== AOAH Acyloxyacyl hydrolase, Homo sapiens ==

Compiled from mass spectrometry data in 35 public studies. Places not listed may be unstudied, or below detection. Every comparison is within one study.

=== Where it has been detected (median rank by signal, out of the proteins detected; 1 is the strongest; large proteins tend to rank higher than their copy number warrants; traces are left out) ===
  ovarian tumor | no. 500 of 8900 (1 study)
  pleura | no. 1000 of 5500 (1 study)
  pelvis bone marrow | no. 1200 of 5500 (1 study)
  iPSC-derived microglia | no. 1600 of 6700 (2 studies, 1400 to 1700)
  neutrophils | no. 1400 of 2900 (3 studies, 1200 to 2800)
  vertebra bone marrow | no. 2000 of 5400 (1 study)
  T cells | no. 2000 of 5300 (2 studies, 1900 to 2000)
  CD8+ T cell clones | no. 1700 of 2800 (1 study)
  macrophages | no. 2100 of 3900 (1 study)
  blood neutrophils | no. 2400 of 4000 (7 studies, 1200 to 3000)
  monocyte-derived macrophages | no. 2900 of 5000 (4 studies, 1500 to 3200)
  peripheral blood mononuclear cells | no. 3400 of 6300 (3 studies, 3100 to 4600)
  head and neck squamous cell carcinoma tumor | no. 4200 of 9200 (1 study)
  OCI-AML2 cells | no. 3600 of 6100 (1 study)
  vertebra | no. 3500 of 5700 (1 study)
  AML cells | no. 3700 of 6000 (1 study)
  skull | no. 3400 of 5100 (1 study)
  AML blasts | no. 3700 of 5800 (2 studies, 3400 to 4000)
  NB4 cells | no. 3800 of 6000 (1 study)
  CD8+ CAR-T cells | no. 3900 of 6400 (1 study)
  iPSC-derived macrophages | no. 4900 of 9100 (1 study)
  leukemic stem/progenitor cells | no. 4600 of 7800 (1 study)

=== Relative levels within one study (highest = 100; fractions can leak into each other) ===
  Kupffer cells 100

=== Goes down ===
  IL-2 expanded human MAIT cells isolated from blood and cultured; stimulation (anti-CD3/CD28, IL-12, IL-18, 18 h) vs IL-2 only: 1.7x (n=4)